== VIT_06s0004g08150 – Trans-cinnamate 4-monooxygenase, Vitis vinifera ==

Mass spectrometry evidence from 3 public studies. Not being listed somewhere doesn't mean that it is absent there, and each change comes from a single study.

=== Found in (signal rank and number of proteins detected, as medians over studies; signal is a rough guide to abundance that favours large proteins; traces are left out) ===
  berry skin (Vitis vinifera with Vitis berlandieri with Vitis riparia) | no. 120 of 1000 (1 study)
  berry skin | no. 230 of 1000 (1 study)
  berry mesocarp | no. 290 of 1400 (1 study)
  leaf petiole (Vitis vinifera with Grapevine red blotch virus) | no. 770 of 4000 (1 study)
  leaf petiole | no. 1000 of 3900 (1 study)
  young leaf (Vitis vinifera with Grapevine red blotch virus) | no. 860 of 2400 (1 study)
  leaf (Vitis vinifera with Grapevine red blotch virus) | no. 1600 of 3000 (1 study)
  young leaf | no. 1600 of 2400 (1 study)

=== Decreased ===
  veraison vs pre-veraison [berry mesocarp of Niagara Rosada grapevine]: quantified only in Pre-veraison (n=3)
  post-veraison vs pre-veraison [berry mesocarp of Niagara Rosada grapevine]: quantified only in Pre-veraison (n=3)